Lats1 – non-specific serine/threonine protein kinase, Rattus norvegicus

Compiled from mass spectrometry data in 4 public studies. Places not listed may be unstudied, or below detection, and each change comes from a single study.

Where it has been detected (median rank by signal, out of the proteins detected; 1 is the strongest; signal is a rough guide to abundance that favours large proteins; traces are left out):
bone marrow mesenchymal stromal cells — no. 4300 of 7300 (1 study)
INS-1E cells — no. 5100 of 10000 (1 study)

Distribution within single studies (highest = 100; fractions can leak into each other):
fractions of INS-1E cells: cytoplasm 100, whole 49, nucleus 19, membranes 19

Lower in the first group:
rat INS-1E insulinoma cells; thapsigargin 200 nM (16 h) vs untreated: 1.5× (n=2)
rat INS-1E insulinoma cells; thapsigargin 200 nM (24 h) vs untreated: 1.6× (n=2)
membrane-enriched fraction of rat L6 myoblast cell line differentiated into myotubes; 7-day myotubes vs undifferentiated myoblasts: 1.4× (n=3)

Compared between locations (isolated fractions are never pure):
Rattus norvegicus INS-1E cells; membrane fraction vs total lysate: 3.2× lower (n=3)
Rattus norvegicus INS-1E cells; nucleus vs total lysate: 2.5× lower (n=3)